Title: 16-Hydroxypalmitic acid

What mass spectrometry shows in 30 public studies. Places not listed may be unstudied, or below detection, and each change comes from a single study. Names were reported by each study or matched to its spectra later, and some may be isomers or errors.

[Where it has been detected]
- blood plasma (Homo sapiens) | 10 studies
- blood serum (Mus musculus) | 4 studies
- blood plasma (Mus musculus) | 4 studies
- cecal contents (Mus musculus) | 3 studies
- blood serum (Homo sapiens) | 2 studies
- colon contents (Mus musculus) | 2 studies
- MDCK cells (Canis lupus familiaris) | 1 study
- larva (Danio rerio) | 1 study
- liver (Homo sapiens) | 1 study
- fibroblasts (Homo sapiens) | 1 study
- thyroid (Homo sapiens) | 1 study
- lung (Mus musculus) | 1 study
- feces (Mus musculus) | 1 study
- skeletal muscle (Mus musculus) | 1 study
- soft tissue sarcoma (Mus musculus) | 1 study
- blood plasma (Mus musculus with Plasmodium chabaudi) | 1 study
- bone marrow-derived macrophages (Mus musculus) | 1 study
- heart (Mus musculus) | 1 study
- colon mucosa (Mus musculus) | 1 study
- stomach contents (Mus musculus) | 1 study
- proximal small intestine contents (Mus musculus) | 1 study
- mid small intestine contents (Mus musculus) | 1 study
- distal small intestine contents (Mus musculus) | 1 study
- blood plasma (Rattus norvegicus) | 1 study

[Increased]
- offspring high-fat diet vs control diet, mothers on control diet, in serum of adult male C57BL/6J mice: 1.8x (n=7)
- amoxicillin vs vehicle, in luminal contents of the mid small intestine of C57BL/6 mice: 2.4x (n=6)

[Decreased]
- STZ plus high-fat diet (STAM) vs control at 10 weeks of age, in serum of male C57BL/6 STAM-model mice at 10 weeks of age: 1.6x (n=5)
- amoxicillin vs vehicle, in luminal contents of the cecum of C57BL/6 mice: 3.2x (n=6)
- amoxicillin vs vehicle, in luminal contents of the colon of C57BL/6 mice: 1.7x (n=5)